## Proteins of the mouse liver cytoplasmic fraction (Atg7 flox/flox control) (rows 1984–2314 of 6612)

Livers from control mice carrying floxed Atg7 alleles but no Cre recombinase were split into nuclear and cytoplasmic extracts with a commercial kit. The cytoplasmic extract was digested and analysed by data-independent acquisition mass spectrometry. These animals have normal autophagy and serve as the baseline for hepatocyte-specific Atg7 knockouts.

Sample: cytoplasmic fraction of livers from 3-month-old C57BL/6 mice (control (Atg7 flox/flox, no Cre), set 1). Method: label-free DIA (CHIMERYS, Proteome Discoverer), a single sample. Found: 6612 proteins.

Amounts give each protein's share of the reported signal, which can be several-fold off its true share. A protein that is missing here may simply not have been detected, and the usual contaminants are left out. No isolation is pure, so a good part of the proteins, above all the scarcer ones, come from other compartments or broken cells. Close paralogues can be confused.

| gene | accession | amount (ppm) | known location |
| --- | --- | --- | --- |
| Fxn | O35943 | 24 | mitochondrion and cytoplasm |
| Cert1 | Q9EQG9 | 24 | cytoplasm and Golgi |
| Srsf5 | O35326 | 24 | nucleus |
| Mylk | Q6PDN3 | 24 | cytoplasm and cell projection |
| Ipo9 | Q91YE6 | 24 | cytoplasm and nucleus |
| Abcf3 | Q8K268 | 24 |  |
| Lrrc40 | Q9CRC8 | 24 |  |
| Elob | P62869 | 24 | nucleus |
| C5 | P06684 | 24 | secreted and target cell membrane |
| Fcgr2 | P08101 | 24 | cell membrane and cytoplasm |
| Skic2 | Q6NZR5 | 24 | nucleus and cytoplasm |
| Mien1 | Q9CQ86 | 24 | cytoplasm and cytosol |
| Fbxo6 | Q9QZN4 | 24 | cytoplasm |
| Kpna6 | O35345 | 24 | cytoplasm |
| Tmem135 | Q9CYV5 | 24 | mitochondrion and peroxisome |
| Slc6a13 | P31649 | 24 | cell membrane and basolateral cell membrane |
| Pef1 | Q8BFY6 | 24 | cytoplasm and endoplasmic reticulum |
| Mfn1 | Q811U4 | 24 | mitochondrion |
| Gucy1b1 | O54865 | 24 | cytoplasm |
| Ppm1g | Q61074 | 24 | nucleus and membrane |
| Cops8 | Q8VBV7 | 24 | cytoplasm and nucleus |
| M6pr | P24668 | 24 | lysosome |
| Nme3 | Q9WV85 | 24 | mitochondrion and cytoplasm |
| Fxr1 | Q61584 | 24 | cytoplasm and cytoplasmic ribonucleoprotein granule |
| Ssbp1 | Q9CYR0 | 24 | mitochondrion |
| Gapvd1 | Q6PAR5 | 24 | membrane and endosome |
| Trappc12 | Q8K2L8 | 24 | endoplasmic reticulum and nucleus |
| Sf3b1 | Q99NB9 | 23 | nucleus |
| Hspa13 | Q8BM72 | 23 | microsome and endoplasmic reticulum |
| Tmem33 | Q9CR67 | 23 | endoplasmic reticulum and melanosome |
| Alg2 | Q9DBE8 | 23 | endoplasmic reticulum |
| Zmpste24 | Q80W54 | 23 | endoplasmic reticulum and nucleus |
| Aimp2 | Q8R010 | 23 | cytoplasm and cytosol |
| Araf | P04627 | 23 |  |
| Cars2 | Q8BYM8 | 23 | mitochondrion |
| Derl2 | Q8BNI4 | 23 | endoplasmic reticulum |
| Septin2 | P42208 | 23 | cytoplasm and cytoskeleton |
| Slk | O54988 | 23 | cytoplasm |
| Cmah | Q61419 | 23 | cytoplasm and endoplasmic reticulum |
| Anp32b | Q9EST5 | 23 | nucleus |
| S100a13 | P97352 | 23 | cytoplasm and secreted |
| Birc6 | O88738 | 23 | Golgi and endosome |
| Palld | Q9ET54 | 23 | cytoplasm and cytoskeleton |
| Mindy1 | Q76LS9 | 23 |  |
| Serping1 | P97290 | 23 | secreted |
| Drg2 | Q9QXB9 | 23 | nucleus and cytoplasm |
| G6pdx | Q00612 | 23 | cytoplasm and cytosol |
| Lsr | Q99KG5 | 23 | cell membrane and cell junction |
| Erg28 | Q9ERY9 | 23 | endoplasmic reticulum |
| Trabd | Q99JY4 | 23 |  |
| Prmt1 | Q9JIF0 | 23 | nucleus and nucleoplasm |
| Emc8 | O70378 | 23 | endoplasmic reticulum |
| Lrrfip1 | Q3UZ39 | 23 | nucleus and cytoplasm |
| Nherf2 | Q9JHL1 | 23 | endomembrane system and nucleus |
| Mrps34 | Q9JIK9 | 23 | mitochondrion |
| Cotl1 | Q9CQI6 | 23 | cytoplasm and cytoskeleton |
| Abcf2 | Q99LE6 | 23 |  |
| Timm8a1 | Q9WVA2 | 23 | mitochondrion |
| Ldlr | P35951 | 23 | cell membrane and membrane |
| Ociad1 | Q9CRD0 | 23 | endosome |
| Tat | Q8QZR1 | 23 |  |
| Zfyve1 | Q810J8 | 23 | Golgi and endoplasmic reticulum |
| Gpld1 | O70362 | 23 | secreted |
| Tbc1d15 | Q9CXF4 | 23 | cytoplasm |
| Mrpl4 | Q9DCU6 | 23 | mitochondrion |
| Slc27a4 | Q91VE0 | 23 | endoplasmic reticulum |
| Fhit | O89106 | 23 | cytoplasm and nucleus |
| Als2 | Q920R0 | 23 |  |
| Igbp1 | Q61249 | 23 | cytoplasm |
| Mrps15 | Q9DC71 | 22 | mitochondrion |
| Tm9sf2 | P58021 | 22 | endosome membrane and Golgi |
| Crk | Q64010 | 22 | cytoplasm and cell membrane |
| Nck1 | Q99M51 | 22 | cytoplasm and endoplasmic reticulum |
| Rab3gap1 | Q80UJ7 | 22 | cytoplasm and endoplasmic reticulum |
| Pik3ap1 | Q9EQ32 | 22 | cytoplasm and cell membrane |
| Ampd2 | Q9DBT5 | 22 |  |
| Mib1 | Q80SY4 | 22 | cytoplasm and cytoskeleton |
| Rab3gap2 | Q8BMG7 | 22 | cytoplasm and endoplasmic reticulum |
| Kpna4 | O35343 | 22 | cytoplasm and nucleus |
| Ceacam1 | P31809 | 22 | cell membrane and lateral cell membrane |
| Agk | Q9ESW4 | 22 | mitochondrion |
| Mrps7 | Q80X85 | 22 | mitochondrion |
| Ddx19a | Q61655 | 22 | cytoplasm and nucleus |
| Mon2 | Q80TL7 | 22 | early endosome membrane |
| Mvk | Q9R008 | 22 | cytoplasm and peroxisome |
| Gns | Q8BFR4 | 22 | lysosome |
| Cyp7a1 | Q64505 | 22 | endoplasmic reticulum and microsome membrane |
| Rdh10 | Q8VCH7 | 22 | microsome membrane and endoplasmic reticulum |
| Baiap2 | Q8BKX1 | 22 | cytoplasm and membrane |
| Tcea1 | P10711 | 22 | nucleus |
| Rtn3 | Q9ES97 | 22 | endoplasmic reticulum and Golgi |
| Aup1 | P70295 | 22 | endoplasmic reticulum and lipid droplet |
| Numa1 | E9Q7G0 | 22 | nucleus and nucleoplasm |
| Cyrib | Q921M7 | 22 | membrane and mitochondrion |
| Snap47 | Q8R570 | 22 | endomembrane system and cytoplasm |
| Larp4 | Q8BWW4 | 22 | cytoplasm and stress granule |
| Btf3 | Q64152 | 22 | cytoplasm and nucleus |
| Agt | P11859 | 22 | secreted |
| Sar1a | P36536 | 22 | endoplasmic reticulum and Golgi |
| Prkaa2 | Q8BRK8 | 22 | cytoplasm and nucleus |
| Rer1 | Q9CQU3 | 22 | Golgi |
| Fam98b | Q80VD1 | 22 | nucleus and cytoplasm |
| Klkb1 | P26262 | 22 | secreted |
| Ptdss1 | Q99LH2 | 22 | endoplasmic reticulum |
| Uchl5 | Q9WUP7 | 22 | cytoplasm and nucleus |
| Eif1ax | Q8BMJ3 | 22 | cytoplasm |
| Gak | Q99KY4 | 22 | cytoplasm and perinuclear region |
| Pelo | Q80X73 | 22 | cytoplasm |
| Fndc3a | Q8BX90 | 22 | Golgi |
| Odr4 | Q4PJX1 | 22 | membrane |
| Golga4 | Q91VW5 | 22 | cytoplasm and Golgi |
| Tmx2 | Q9D710 | 22 | endoplasmic reticulum and mitochondrion |
| Ctsl | P06797 | 22 | lysosome and apical cell membrane |
| Manba | Q8K2I4 | 21 | lysosome |
| Fbxo3 | Q9DC63 | 21 | nucleus |
| Tmem38b | Q9DAV9 | 21 | endoplasmic reticulum |
| Emc3 | Q99KI3 | 21 | endoplasmic reticulum |
| Coa6 | Q8BGD8 | 21 | mitochondrion |
| Shtn1 | Q8K2Q9 | 21 | perikaryon and cell projection |
| Mrpl27 | Q99N92 | 21 | mitochondrion |
| Tsfm | Q9CZR8 | 21 | mitochondrion |
| Hras | Q61411 | 21 | cell membrane and Golgi |
| Lsm2 | O35900 | 21 | nucleus |
| Edc4 | Q3UJB9 | 21 | cytoplasm and p-body |
| Dhrs3 | O88876 | 21 | membrane |
| Arhgef12 | Q8R4H2 | 21 | cytoplasm and membrane |
| Tmbim6 | Q9D2C7 | 21 | endoplasmic reticulum |
| Parva | Q9EPC1 | 21 | cell junction and focal adhesion |
| Coq3 | Q8BMS4 | 21 | mitochondrion |
| Cd81 | P35762 | 21 | cell membrane and basolateral cell membrane |
| Mrpl46 | Q9EQI8 | 21 | mitochondrion |
| Sntb2 | Q61235 | 21 | membrane and cytoplasmic vesicle |
| Snrpn | P63163 | 21 | nucleus |
| Tmx1 | Q8VBT0 | 21 | endoplasmic reticulum and mitochondrion |
| Nt5c3a | Q9D020 | 21 | cytoplasm |
| Csnk1a1 | Q8BK63 | 21 | cytoplasm and cytoskeleton |
| Dazap1 | Q9JII5 | 21 | cytoplasm and nucleus |
| Tmem254 | P0DN89 | 21 | membrane |
| Plbd2 | Q3TCN2 | 21 | lysosome |
| Osbpl11 | Q8CI95 | 21 | late endosome membrane and Golgi |
| Hectd3 | Q3U487 | 21 | cytoplasm and perinuclear region |
| Pgm3 | Q9CYR6 | 21 |  |
| Ghitm | Q91VC9 | 21 | mitochondrion |
| Znfx1 | Q8R151 | 21 | mitochondrion and cytoplasm |
| Fkbp15 | Q6P9Q6 | 21 | cytoplasm and cell projection |
| Osbpl1a | Q91XL9 | 21 | late endosome |
| Synj2bp | Q9D6K5 | 21 | mitochondrion and cytoplasm |
| Wdr11 | Q8K1X1 | 21 | cytoplasm and cytoskeleton |
| Vbp1 | P61759 | 21 | cytoplasm and nucleus |
| Acmsd | Q8R519 | 21 |  |
| Kif1b | Q60575 | 21 | cytoplasm and cytoskeleton |
| Vps45 | P97390 | 21 | Golgi and endosome membrane |
| Pxmp4 | Q9JJW0 | 21 | peroxisome |
| Acbd3 | Q8BMP6 | 20 | Golgi and mitochondrion |
| Ahr | P30561 | 20 | cytoplasm and nucleus |
| Cast | P51125 | 20 |  |
| Sigirr | Q9JLZ8 | 20 | membrane |
| Ada | P03958 | 20 | cell membrane and cell junction |
| Uba2 | Q9Z1F9 | 20 | cytoplasm and nucleus |
| Lias | Q99M04 | 20 | mitochondrion |
| Vamp8 | O70404 | 20 | lysosome and late endosome membrane |
| Dennd4c | A6H8H2 | 20 | cytoplasmic vesicle membrane and cell membrane |
| Tatdn1 | Q6P8M1 | 20 | nucleus |
| Cpped1 | Q8BFS6 | 20 | cytoplasm |
| Cab39 | Q06138 | 20 | cytoplasm |
| Hmbs | P22907 | 20 | cytoplasm and cytosol |
| Icam1 | P13597 | 20 | membrane |
| Ece1 | Q4PZA2 | 20 | cell membrane |
| Pex14 | Q9R0A0 | 20 | peroxisome |
| Nudt8 | Q9CR24 | 20 | mitochondrion |
| Cr1l | Q64735 | 20 | membrane |
| Sidt2 | Q8CIF6 | 20 | lysosome and cell membrane |
| Arpc5l | Q9D898 | 20 | cytoplasm and cytoskeleton |
| Ddx17 | Q501J6 | 20 | nucleus and nucleolus |
| Tapt1 | Q4VBD2 | 20 | cytoplasm and cytoskeleton |
| Rock2 | P70336 | 20 | cytoplasm and cell membrane |
| Fars2 | Q99M01 | 20 | mitochondrion |
| Man1b1 | A2AJ15 | 20 | endoplasmic reticulum |
| Epb41l5 | Q8BGS1 | 20 | cytoplasm and cell junction |
| Pxn | Q8VI36 | 20 | cytoplasm and cytoskeleton |
| Arfgef1 | G3X9K3 | 20 | cytoplasm and perinuclear region |
| Anxa1 | P10107 | 20 | nucleus and cytoplasm |
| Cbr3 | Q8K354 | 20 | cytoplasm |
| Marcks | P26645 | 20 | cell membrane and cytoplasm |
| Wbp2 | P97765 | 20 | cytoplasm and nucleus |
| Myo1e | E9Q634 | 20 | cytoplasm and cell junction |
| Cnp | P16330 | 20 | membrane and melanosome |
| Serpina6 | Q06770 | 20 | secreted |
| Timm21 | Q8CCM6 | 20 | mitochondrion |
| Dpm1 | O70152 | 20 | endoplasmic reticulum |
| Sf3b2 | Q3UJB0 | 20 | nucleus |
| Vac14 | Q80WQ2 | 20 | endosome membrane and microsome membrane |
| Cog6 | Q8R3I3 | 20 | Golgi |
| Rab5b | P61021 | 20 | cell membrane and early endosome membrane |
| Cyp4b1 | Q64462 | 20 | endoplasmic reticulum and microsome membrane |
| Tmod3 | Q9JHJ0 | 20 | cytoplasm and cytoskeleton |
| Thop1 | Q8C1A5 | 20 | cytoplasm |
| Fam98a | Q3TJZ6 | 20 |  |
| Fbxo22 | Q78JE5 | 20 | cytoplasm and myofibril |
| Dhx29 | Q6PGC1 | 20 | cytoplasm |
| Scfd2 | Q8BTY8 | 20 |  |
| Mcat | Q8R3F5 | 20 | mitochondrion |
| Thbs1 | P35441 | 20 | secreted and cell surface |
| Rpl37a | P61514 | 20 | cytoplasm |
| Fbxo4 | Q8CHQ0 | 19 | cytoplasm |
| Luc7l2 | Q7TNC4 | 19 | nucleus and nucleoplasm |
| Htatsf1 | Q8BGC0 | 19 | nucleus and chromosome |
| Mapk14 | P47811 | 19 | cytoplasm and nucleus |
| Steap3 | Q8CI59 | 19 | endosome membrane |
| Tjp1 | P39447 | 19 | cell membrane and cell junction |
| Hnrnpa0 | Q9CX86 | 19 | nucleus |
| Eng | Q63961 | 19 | cell membrane |
| Nif3l1 | Q9EQ80 | 19 | cytoplasm and nucleus |
| Grb7 | Q03160 | 19 | cytoplasm and cell projection |
| Pnpla8 | Q8K1N1 | 19 | endoplasmic reticulum and mitochondrion |
| Sdf2l1 | Q9ESP1 | 19 | endoplasmic reticulum |
| Snx12 | O70493 | 19 | membrane |
| Cxadr | P97792 | 19 | cell membrane and basolateral cell membrane |
| Atxn10 | P28658 | 19 | cytoplasm and perinuclear region |
| Tomm34 | Q9CYG7 | 19 | cytoplasm and mitochondrion |
| Prkra | Q9WTX2 | 19 | cytoplasm and perinuclear region |
| Nqo1 | Q64669 | 19 | cytoplasm and cytosol |
| Sbds | P70122 | 19 | cytoplasm and nucleus |
| Pithd1 | Q8BWR2 | 19 | cytoplasm |
| Dhx36 | Q8VHK9 | 19 | nucleus and cytoplasm |
| Atxn2 | O70305 | 19 | cytoplasm |
| Adpgk | Q8VDL4 | 19 | secreted |
| Akt2 | Q60823 | 19 | cytoplasm and nucleus |
| Man2c1 | Q91W89 | 19 | cytoplasm |
| Ppp2ca | P63330 | 19 | cytoplasm and nucleus |
| Fcgrt | Q61559 | 19 | cell membrane and endosome membrane |
| Tubgcp3 | P58854 | 19 | cytoplasm and cytoskeleton |
| Ptbp3 | Q8BHD7 | 19 |  |
| Snx4 | Q91YJ2 | 19 | early endosome and early endosome membrane |
| Eml4 | Q3UMY5 | 19 | cytoplasm and cytoskeleton |
| Sumo3 | Q9Z172 | 19 | cytoplasm and nucleus |
| Stom | P54116 | 19 | cell membrane and cytoplasm |
| Nmnat3 | Q99JR6 | 19 | mitochondrion |
| Rsu1 | Q01730 | 19 |  |
| Rab8a | P55258 | 19 | cell membrane and Golgi |
| Ociad2 | Q9D8W7 | 19 | endosome and mitochondrion |
| Cyp20a1 | Q8BKE6 | 19 | membrane |
| Des | P31001 | 19 | cytoplasm and myofibril |
| Babam2 | Q8K3W0 | 19 | cytoplasm and nucleus |
| Tap1 | P21958 | 19 | endoplasmic reticulum |
| Ythdf3 | Q8BYK6 | 19 | cytoplasm and cytosol |
| Ptpn1 | P35821 | 19 | endoplasmic reticulum |
| Ufsp2 | Q99K23 | 19 | endoplasmic reticulum and cytoplasm |
| Hccs | P53702 | 19 | mitochondrion and membrane |
| Thumpd1 | Q99J36 | 19 |  |
| Fam114a2 | Q8VE88 | 19 |  |
| Ca8 | P28651 | 19 |  |
| Arl6ip5 | Q8R5J9 | 19 | endoplasmic reticulum and cell membrane |
| Coa7 | Q921H9 | 19 | mitochondrion |
| Cds2 | Q99L43 | 19 | endoplasmic reticulum |
| Xpot | Q9CRT8 | 19 | nucleus and cytoplasm |
| Fam3c | Q91VU0 | 19 | secreted and cytoplasmic vesicle |
| Nfu1 | Q9QZ23 | 19 | mitochondrion and cytoplasm |
| Phkg2 | Q9DB30 | 18 |  |
| Ubqln4 | Q99NB8 | 18 | nucleus and cytoplasm |
| Minpp1 | Q9Z2L6 | 18 | endoplasmic reticulum and secreted |
| Hexa | P29416 | 18 | lysosome |
| Nptn | P97300 | 18 | cell membrane and postsynaptic density |
| Mtrex | Q9CZU3 | 18 | nucleus and nucleoplasm |
| Eif4a3 | Q91VC3 | 18 | nucleus and cytoplasm |
| Rhot2 | Q8JZN7 | 18 | mitochondrion |
| Mrpl41 | Q9CQN7 | 18 | mitochondrion |
| Vcpip1 | Q8CDG3 | 18 | nucleus and cytoplasm |
| Cd36 | Q08857 | 18 | cell membrane and apical cell membrane |
| Q9CYS6 | Q9CYS6 | 18 |  |
| Esyt2 | Q3TZZ7 | 18 | cell membrane and endoplasmic reticulum |
| Pfdn2 | O70591 | 18 | nucleus and cytoplasm |
| Optn | Q8K3K8 | 18 | cytoplasm and perinuclear region |
| Dguok | Q9QX60 | 18 | mitochondrion and cytoplasm |
| Fam210a | Q8BGY7 | 18 | membrane and mitochondrion |
| Marchf5 | Q3KNM2 | 18 | mitochondrion and endoplasmic reticulum |
| Gbp6 | A0A0G2JDV3 | 18 | cytoplasmic vesicle |
| Trmt10c | Q3UFY8 | 18 | mitochondrion |
| Bnip1 | Q6QD59 | 18 | endoplasmic reticulum and mitochondrion |
| Ufc1 | Q9CR09 | 18 |  |
| Ppp3ca | P63328 | 18 | cytoplasm and cell membrane |
| Slc38a4 | Q8R1S9 | 18 | cell membrane and cell projection |
| Scyl2 | Q8CFE4 | 18 | cytoplasmic vesicle and clathrin-coated vesicle |
| Ppp6r1 | Q7TSI3 | 18 | cytoplasm |
| Phka2 | Q8BWJ3 | 18 | cell membrane |
| Mpv17 | P19258 | 18 | mitochondrion |
| Iscu | Q9D7P6 | 18 | mitochondrion |
| Rad23a | P54726 | 18 | nucleus |
| Abhd3 | Q91ZH7 | 18 | membrane |
| Ppat | Q8CIH9 | 18 |  |
| Tbc1d8b | A3KGB4 | 18 | cytoplasm and cytosol |
| Tmem11 | Q8BK08 | 18 | mitochondrion |
| Cutc | Q9D8X1 | 18 | cytoplasm and nucleus |
| Ktn1 | Q61595 | 18 | endoplasmic reticulum |
| Eif2b2 | Q99LD9 | 18 | cytoplasm and cytosol |
| Tmem126a | Q9D8Y1 | 18 | mitochondrion |
| Washc4 | Q3UMB9 | 18 | early endosome |
| Ostf1 | Q62422 | 18 | cytoplasm |
| Isoc2b | Q9DCC7 | 18 | cytoplasm and nucleus |
| Xrcc5 | P27641 | 18 | nucleus and nucleolus |
| Srp19 | Q9D7A6 | 18 | cytoplasm and nucleus |
| Fcsk | Q7TMC8 | 18 |  |
| Lamp2 | P17047 | 18 | lysosome and endosome membrane |
| Ears2 | Q9CXJ1 | 18 | mitochondrion |
| Hook3 | Q8BUK6 | 18 | cytoplasm and cytoskeleton |
| Vps4b | P46467 | 17 | late endosome membrane |
| Actbl2 | Q8BFZ3 | 17 | cytoplasm and cytoskeleton |
| Sae1 | Q9R1T2 | 17 | nucleus |
| Dnajb12 | Q9QYI4 | 17 | endoplasmic reticulum and nucleus |
| Syap1 | Q9D5V6 | 17 | cytoplasm and perinuclear region |
| Tex264 | E9Q137 | 17 | endoplasmic reticulum and cytoplasmic vesicle |
| Htt | P42859 | 17 | cytoplasm and nucleus |
| Slc3a2 | P10852 | 17 | apical cell membrane and cell membrane |
| Mmaa | Q8C7H1 | 17 | mitochondrion and cytoplasm |
| Acot9 | Q9R0X4 | 17 | mitochondrion |
| Irf3 | P70671 | 17 | cytoplasm and nucleus |
| Taok3 | Q8BYC6 | 17 | cytoplasm and cell membrane |
| Dcaf8 | Q8N7N5 | 17 | nucleus and cytoplasm |
| Xrcc6 | P23475 | 17 | nucleus and chromosome |
| Prpf19 | Q99KP6 | 17 | nucleus and nucleoplasm |
| Pcmtd1 | P59913 | 17 | cytoplasm and membrane |
| Akap13 | E9Q394 | 17 | cytoplasm and cytosol |
| Arpc1a | Q9R0Q6 | 17 | cytoplasm and cytoskeleton |
| Serpinh1 | P19324 | 17 | endoplasmic reticulum |
| Mrpl39 | Q9JKF7 | 17 | mitochondrion |
| Mbl1 | P39039 | 17 | secreted |
| Erlec1 | Q8VEH8 | 17 | endoplasmic reticulum |
| Ighg2b | P01867 | 17 | cell membrane and secreted |
| Ngly1 | Q9JI78 | 17 | cytoplasm |
| Stam | P70297 | 17 | cytoplasm and early endosome membrane |
| Ca14 | Q9WVT6 | 17 | membrane |